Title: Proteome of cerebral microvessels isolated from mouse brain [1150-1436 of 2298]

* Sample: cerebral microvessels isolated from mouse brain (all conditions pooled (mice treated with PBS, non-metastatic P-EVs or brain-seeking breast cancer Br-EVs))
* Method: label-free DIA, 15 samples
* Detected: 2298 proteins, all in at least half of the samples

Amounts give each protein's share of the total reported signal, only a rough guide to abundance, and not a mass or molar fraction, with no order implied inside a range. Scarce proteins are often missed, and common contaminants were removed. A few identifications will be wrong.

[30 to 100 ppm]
Gene name	Accession	Description
Abi1	Q8CBW3	Abl interactor 1
Acsf2	Q8VCW8	Medium-chain acyl-CoA ligase ACSF2, mitochondrial
Acyp2	P56375	Acylphosphatase-2
Adnp	Q9Z103	Activity-dependent neuroprotector homeobox protein
Ak3	Q9WTP7	GTP:AMP phosphotransferase AK3, mitochondrial
Akap8l	Q9R0L7	A-kinase anchor protein 8-like
Aldh4a1	Q8CHT0	Delta-1-pyrroline-5-carboxylate dehydrogenase, mitochondrial
Alyref	O08583	THO complex subunit 4
Ano1	Q8BHY3	Anoctamin-1
Ano6	Q6P9J9	Anoctamin-6
Arhgdia	Q99PT1	Rho GDP-dissociation inhibitor 1
Arid1a	A2BH40	AT-rich interactive domain-containing protein 1A
Atad3a	Q925I1	ATPase family AAA domain-containing protein 3A
Atic	Q9CWJ9	Bifunctional purine biosynthesis protein ATIC
Atl2	Q6PA06	Atlastin-2
Atrx	Q61687	Transcriptional regulator ATRX
Cacna2d1	O08532	Voltage-dependent calcium channel subunit alpha-2/delta-1
Cadm1	Q8R5M8	Cell adhesion molecule 1
Cap2	Q9CYT6	Adenylyl cyclase-associated protein 2
Cask	O70589	Peripheral plasma membrane protein CASK
Ccar2	Q8VDP4	Cell cycle and apoptosis regulator protein 2
Cct3	P80318	T-complex protein 1 subunit gamma
Cct4	P80315	T-complex protein 1 subunit delta
Cdc42ep1	Q91W92	Cdc42 effector protein 1
Chd5	A2A8L1	Chromodomain-helicase-DNA-binding protein 5
Chp1	P61022	Calcineurin B homologous protein 1
Cirbp	P60824	Cold-inducible RNA-binding protein
Cisd2	Q9CQB5	CDGSH iron-sulfur domain-containing protein 2
Clmn	Q8C5W0	Calmin
Clptm1	Q8VBZ3	Putative lipid scramblase CLPTM1
Cmpk1	Q9DBP5	UMP-CMP kinase
Cmpk2	Q3U5Q7	UMP-CMP kinase 2, mitochondrial
Col12a1	Q60847	Collagen alpha-1(XII) chain
Col6a2	Q02788	Collagen alpha-2(VI) chain
Colgalt1	Q8K297	Procollagen galactosyltransferase 1
Cox4i2	Q91W29	Cytochrome c oxidase subunit 4 isoform 2, mitochondrial
Cpd	O89001	Carboxypeptidase D
Csrp1	P97315	Cysteine and glycine-rich protein 1
Cttn	Q60598	Src substrate cortactin
Daam1	Q8BPM0	Disheveled-associated activator of morphogenesis 1
Dars1	Q922B2	Aspartate--tRNA ligase, cytoplasmic
Ddah2	Q99LD8	Putative hydrolase DDAH2
Ddb1	Q3U1J4	DNA damage-binding protein 1
Dmtn	Q9WV69	Dematin
Dock9	Q8BIK4	Dedicator of cytokinesis protein 9
Dpp6	Q9Z218	A-type potassium channel modulatory protein DPP6
Drp2	Q05AA6	Dystrophin-related protein 2
Eef1g	Q9D8N0	Elongation factor 1-gamma
Ehd1	Q9WVK4	EH domain-containing protein 1
Eif3l	Q8QZY1	Eukaryotic translation initiation factor 3 subunit L
Elavl2	Q60899	ELAV-like protein 2
Eloc	P83940	Elongin-C
Epdr1	Q99M71	Mammalian ependymin-related protein 1
Exoc7	O35250	Exocyst complex component 7
Exoc8	Q6PGF7	Exocyst complex component 8
Fam162a	Q9D6U8	Protein FAM162A
Fam234a	Q8C0Z1	Protein FAM234A
Fbn1	Q61554	Fibrillin-1
Fkbp9	Q9Z247	Peptidyl-prolyl cis-trans isomerase FKBP9
Fyn	P39688	Tyrosine-protein kinase Fyn
Gar1	Q9CY66	H/ACA ribonucleoprotein complex subunit 1
Gatd3	Q9D172	Glutamine amidotransferase-like class 1 domain-containing protein 3, mitochondrial
Gbp5	Q8CFB4	Guanylate-binding protein 5
Gbp9	Q8BTS3	Guanylate-binding protein 9
Gda	Q9R111	Guanine deaminase
Gnb4	P29387	Guanine nucleotide-binding protein subunit beta-4
Gpld1	O70362	Phosphatidylinositol-glycan-specific phospholipase D
H1-4	P43274	Histone H1.4
Hagh	Q99KB8	Hydroxyacylglutathione hydrolase, mitochondrial
Hcfc1	Q61191	Host cell factor 1
Hepacam	Q640R3	Hepatic and glial cell adhesion molecule
Hmgb1	P63158	High mobility group protein B1
Hmgcs2	P54869	Hydroxymethylglutaryl-CoA synthase, mitochondrial
Hnrnpul1	Q8VDM6	Heterogeneous nuclear ribonucleoprotein U-like protein 1
Hspa12a	Q8K0U4	Heat shock 70 kDa protein 12A
Huwe1	Q7TMY8	E3 ubiquitin-protein ligase HUWE1
Igsf8	Q8R366	Immunoglobulin superfamily member 8
Ilvbl	Q8BU33	2-hydroxyacyl-CoA lyase 2
Impa1	O55023	Inositol monophosphatase 1
Ipo7	Q9EPL8	Importin-7
Lima1	Q9ERG0	LIM domain and actin-binding protein 1
Ly6h	Q9WUC3	Lymphocyte antigen 6H
Ly75	Q60767	Lymphocyte antigen 75
Mapk3	Q63844	Mitogen-activated protein kinase 3
Marcks	P26645	Myristoylated alanine-rich C-kinase substrate
Mlf2	Q99KX1	Myeloid leukemia factor 2
Mpdz	Q8VBX6	Multiple PDZ domain protein
Mpst	Q99J99	3-mercaptopyruvate sulfurtransferase
Mtrex	Q9CZU3	Exosome RNA helicase MTR4
Mug1	P28665	Murinoglobulin-1
Mybbp1a	Q7TPV4	Myb-binding protein 1A
Mylk	Q6PDN3	Myosin light chain kinase, smooth muscle
Myo18a	Q9JMH9	Unconventional myosin-XVIIIa
Myo1d	Q5SYD0	Unconventional myosin-Id
Ncam2	O35136	Neural cell adhesion molecule 2
Ncstn	P57716	Nicastrin
Ndufa11	Q9D8B4	NADH dehydrogenase [ubiquinone] 1 alpha subcomplex subunit 11
Nefh	P19246	Neurofilament heavy polypeptide
Nfasc	Q810U3	Neurofascin
Nipsnap2	O55126	Protein NipSnap homolog 2
Nipsnap3b	Q9CQE1	Protein NipSnap homolog 3B
Nup210	Q9QY81	Nuclear pore membrane glycoprotein 210
Nup37	Q9CWU9	Nucleoporin Nup37
Papln	Q9EPX2	Papilin
Parvb	Q9ES46	Beta-parvin
Pdgfrb	P05622	Platelet-derived growth factor receptor beta
Pdia4	P08003	Protein disulfide-isomerase A4
Pds5b	Q4VA53	Sister chromatid cohesion protein PDS5 homolog B
Pgam1	Q9DBJ1	Phosphoglycerate mutase 1
Pgm2	Q7TSV4	Phosphopentomutase
Pitpnb	P53811	Phosphatidylinositol transfer protein beta isoform
Plcb1	Q9Z1B3	1-phosphatidylinositol 4,5-bisphosphate phosphodiesterase beta-1
Plod3	Q9R0E1	Multifunctional procollagen lysine hydroxylase and glycosyltransferase LH3
Plrg1	Q922V4	Pleiotropic regulator 1
Plxnb1	Q8CJH3	Plexin-B1
Ppih	Q9D868	Peptidyl-prolyl cis-trans isomerase H
Ppox	P51175	Protoporphyrinogen oxidase
Prkacb	P68181	cAMP-dependent protein kinase catalytic subunit beta
Prkar1a	Q9DBC7	cAMP-dependent protein kinase type I-alpha regulatory subunit
Prkar2b	P31324	cAMP-dependent protein kinase type II-beta regulatory subunit
Prkca	P20444	Protein kinase C alpha type
Psmc4	P54775	26S proteasome regulatory subunit 6B
Psmd13	Q9WVJ2	26S proteasome non-ATPase regulatory subunit 13
Pvr	Q8K094	Poliovirus receptor
Pxn	Q8VI36	Paxillin
Pzp	Q61838	Pregnancy zone protein
Q8C3W1	Q8C3W1	Uncharacterized protein C1orf198 homolog
Rab5a	Q9CQD1	Ras-related protein Rab-5A
Rab6a/Rab6b	P35279	Ras-related protein Rab-6A
Rdh14	Q9ERI6	Retinol dehydrogenase 14
Reck	Q9Z0J1	Reversion-inducing cysteine-rich protein with Kazal motifs
Rph3a	P47708	Rabphilin-3A
Rpl14	Q9CR57	Large ribosomal subunit protein eL14
Rpl32	P62911	Large ribosomal subunit protein eL32
Samhd1	Q60710	Deoxynucleoside triphosphate triphosphohydrolase SAMHD1
Samm50	Q8BGH2	Sorting and assembly machinery component 50 homolog
Sarnp	Q9D1J3	SAP domain-containing ribonucleoprotein
Seh1l	Q8R2U0	Nucleoporin SEH1
Selenbp1/Selenbp2	P17563	Methanethiol oxidase
Serbp1	Q9CY58	SERPINE1 mRNA-binding protein 1
Serpinb6	Q60854	Serpin B6
Shank3	Q4ACU6	SH3 and multiple ankyrin repeat domains protein 3
Slc25a20	Q9Z2Z6	Mitochondrial carnitine/acylcarnitine carrier protein
Slc25a51	Q5HZI9	Mitochondrial nicotinamide adenine dinucleotide transporter SLC25A51
Slc32a1	O35633	Vesicular inhibitory amino acid transporter
Slc6a9	P28571	Sodium- and chloride-dependent glycine transporter 1
Slc8a2	Q8K596	Sodium/calcium exchanger 2
Smc3	Q9CW03	Structural maintenance of chromosomes protein 3
Snap91	Q61548	Clathrin coat assembly protein AP180
Snrpc	Q62241	U1 small nuclear ribonucleoprotein C
Sort1	Q6PHU5	Sortilin
Sptbn2	Q68FG2	Spectrin beta chain
Sqor	Q9R112	Sulfide:quinone oxidoreductase, mitochondrial
Srpra	Q9DBG7	Signal recognition particle receptor subunit alpha
Srprb	P47758	Signal recognition particle receptor subunit beta
Steap3	Q8CI59	Metalloreductase STEAP3
Sun2	Q8BJS4	SUN domain-containing protein 2
Surf1	P09925	Surfeit locus protein 1
Synm	Q70IV5	Synemin
Tbxa2r	P30987	Thromboxane A2 receptor
Thoc2	B1AZI6	THO complex subunit 2
Thoc3	Q8VE80	THO complex subunit 3
Tmem167a	Q9CR64	Protein kish-A
Tmem33	Q9CR67	Transmembrane protein 33
Tnpo1	Q8BFY9	Transportin-1
Tomm70	Q9CZW5	Mitochondrial import receptor subunit TOM70
Top1	Q04750	DNA topoisomerase 1
Tpr	F6ZDS4	Nucleoprotein TPR
Ttc7b	E9Q6P5	Tetratricopeptide repeat protein 7B
U2surp	Q6NV83	U2 snRNP-associated SURP motif-containing protein
Ubr4	A2AN08	E3 ubiquitin-protein ligase UBR4
Usp7	Q6A4J8	Ubiquitin carboxyl-terminal hydrolase 7
Vat1	Q62465	Synaptic vesicle membrane protein VAT-1 homolog
Vcam1	P29533	Vascular cell adhesion protein 1
Vps26b	Q8C0E2	Vacuolar protein sorting-associated protein 26B
Wiz	O88286	Protein Wiz
Xdh	Q00519	Xanthine dehydrogenase/oxidase
Xrn2	Q9DBR1	5'-3' exoribonuclease 2
Zmynd11	Q8R5C8	Zinc finger MYND domain-containing protein 11

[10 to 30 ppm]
Gene	Protein id	Protein name
Acadsb	Q9DBL1	Short/branched chain specific acyl-CoA dehydrogenase, mitochondrial
Acsbg1	Q99PU5	Long-chain-fatty-acid--CoA ligase ACSBG1
Actr2	P61161	Actin-related protein 2
Adap1	E9PY16	ArfGAP with dual PH domains 1
Add2	Q9QYB8	Beta-adducin
Alg2	Q9DBE8	Alpha-1,3/1,6-mannosyltransferase ALG2
Ankfy1	Q810B6	Rabankyrin-5
Ankrd46	Q8BTZ5	Ankyrin repeat domain-containing protein 46
Apmap	Q9D7N9	Adipocyte plasma membrane-associated protein
App	P12023	Amyloid-beta precursor protein
Atp5mf	P56135	ATP synthase F(0) complex subunit f, mitochondrial
Atxn2l	Q7TQH0	Ataxin-2-like protein
Bcan	Q61361	Brevican core protein
Brix1	Q9DCA5	Ribosome biogenesis protein BRX1 homolog
Bub3	Q9WVA3	Mitotic checkpoint protein BUB3
Cadps	Q80TJ1	Calcium-dependent secretion activator 1
Ccdc12	Q8R344	Coiled-coil domain-containing protein 12
Cdh2	P15116	Cadherin-2
Cdk5rap3	Q99LM2	CDK5 regulatory subunit-associated protein 3
Chd6	A3KFM7	Chromodomain-helicase-DNA-binding protein 6
Col15a1	O35206	Collagen alpha-1(XV) chain
Cope	O89079	Coatomer subunit epsilon
Cse1l	Q9ERK4	Exportin-2
Cyp2d22	Q9JKY7	Cytochrome P450
Dctn3	Q9Z0Y1	Dynactin subunit 3
Ddi2	A2ADY9	Protein DDI1 homolog 2
Dguok	Q9QX60	Deoxyguanosine kinase, mitochondrial
Dhodh	O35435	Dihydroorotate dehydrogenase (quinone), mitochondrial
Dhrs1	Q99L04	Dehydrogenase/reductase SDR family member 1
Dhrs4	Q99LB2	Dehydrogenase/reductase SDR family member 4
Dnajb2	Q9QYI5	DnaJ homolog subfamily B member 2
Dpp4	P28843	Dipeptidyl peptidase 4
Efr3b	Q6ZQ18	Protein EFR3 homolog B
Eif3a	P23116	Eukaryotic translation initiation factor 3 subunit A
Emc8	O70378	ER membrane protein complex subunit 8
Etfa	Q99LC5	Electron transfer flavoprotein subunit alpha, mitochondrial
Fads1	Q920L1	Acyl-CoA (8-3)-desaturase
Fasn	P19096	Fatty acid synthase
Fcho2	Q3UQN2	F-BAR domain only protein 2
Fhl3	Q9R059	Four and a half LIM domains protein 3
Fmnl2	A2APV2	Formin-like protein 2
Fut11	Q8BHC9	GDP-fucose protein O-fucosyltransferase 4
Gosr2	O35166	Golgi SNAP receptor complex member 2
Gpx4	O70325	Phospholipid hydroperoxide glutathione peroxidase GPX4
Hmg20a	Q9DC33	High mobility group protein 20A
Hpcal4	Q8BGZ1	Hippocalcin-like protein 4
Hspa4	Q61316	Heat shock 70 kDa protein 4
Igf2r	Q07113	Cation-independent mannose-6-phosphate receptor
Itgb3	O54890	Integrin beta-3
Khdrbs2	Q9WU01	KH domain-containing, RNA-binding, signal transduction-associated protein 2
Lamtor2	Q9JHS3	Ragulator complex protein LAMTOR2
Lrp8	Q924X6	Low-density lipoprotein receptor-related protein 8
Lrpap1	P55302	Alpha-2-macroglobulin receptor-associated protein
Lrpprc	Q6PB66	Leucine-rich PPR motif-containing protein, mitochondrial
Lta4h	P24527	Leukotriene A-4 hydrolase
Map6	Q7TSJ2	Microtubule-associated protein 6
Mcf2l	Q64096	Guanine nucleotide exchange factor DBS
Me2	Q99KE1	NAD-dependent malic enzyme, mitochondrial
Me3	Q8BMF3	NADP-dependent malic enzyme, mitochondrial
Mical1	Q8VDP3	[F-actin]-monooxygenase MICAL1
Mtor	Q9JLN9	Serine/threonine-protein kinase mTOR
Ncbp3	Q8BZR9	Nuclear cap-binding protein subunit 3
Nedd4	P46935	E3 ubiquitin-protein ligase NEDD4
Nes	Q6P5H2	Nestin
Nt5c2	Q3V1L4	Cytosolic purine 5'-nucleotidase
Ntm	Q99PJ0	Neurotrimin
Nup85	Q8R480	Nuclear pore complex protein Nup85
Omg	Q63912	Oligodendrocyte-myelin glycoprotein
Paf1	Q8K2T8	RNA polymerase II-associated factor 1 homolog
Pcdh1	Q8CFX3	Protocadherin 1
Pck2	Q8BH04	Phosphoenolpyruvate carboxykinase [GTP], mitochondrial
Pelp1	Q9DBD5	Proline-, glutamic acid- and leucine-rich protein 1
Phgdh	Q61753	D-3-phosphoglycerate dehydrogenase
Pi4ka	E9Q3L2	Phosphatidylinositol 4-kinase alpha
Polr2b	Q8CFI7	DNA-directed RNA polymerase II subunit RPB2
Polr2g	P62488	DNA-directed RNA polymerase II subunit RPB7
Ppfibp1	Q8C8U0	Liprin-beta-1
Ppp2r5c	Q60996	Serine/threonine-protein phosphatase 2A 56 kDa regulatory subunit gamma isoform
Psma1	Q9R1P4	Proteasome subunit alpha type-1
Ptpn9	O35239	Tyrosine-protein phosphatase non-receptor type 9
Ptprd	Q64487	Receptor-type tyrosine-protein phosphatase delta
Rb1cc1	Q9ESK9	RB1-inducible coiled-coil protein 1
Rbm15	Q0VBL3	RNA-binding protein 15
Rcn1	Q05186	Reticulocalbin-1
Rhot1	Q8BG51	Mitochondrial Rho GTPase 1
Rp2	Q9EPK2	Protein XRP2
Rpl6	P47911	Large ribosomal subunit protein eL6
Rps2	P25444	Small ribosomal subunit protein uS5
Rtcb	Q99LF4	RNA-splicing ligase RtcB homolog
Rtn3	Q9ES97	Reticulon-3
Sec24c	A0A286YDI8	Sec24-related gene family, member C (S. cerevisiae)
Selenot	P62342	Thioredoxin reductase-like selenoprotein T
Sf3b4	Q8QZY9	Splicing factor 3B subunit 4
Smpd4	Q6ZPR5	Sphingomyelin phosphodiesterase 4
Smpdl3a	P70158	Cyclic GMP-AMP phosphodiesterase SMPDL3A
Snx27	Q3UHD6	Sorting nexin-27
Strn3	Q9ERG2	Striatin-3
Supt5h	O55201	Transcription elongation factor SPT5
Syngap1	F6SEU4	Ras/Rap GTPase-activating protein SynGAP
Taldo1	Q93092	Transaldolase
Thoc7	Q7TMY4	THO complex subunit 7 homolog
Tnks1bp1	P58871	182 kDa tankyrase-1-binding protein
Tpd52l2	Q9CYZ2	Tumor protein D54
Tprg1l	Q9DBS2	Tumor protein p63-regulated gene 1-like protein
Uba1	Q02053	Ubiquitin-like modifier-activating enzyme 1
Vars1	Q9Z1Q9	Valine--tRNA ligase
Vwa8	Q8CC88	von Willebrand factor A domain-containing protein 8
Wls	Q6DID7	Protein wntless homolog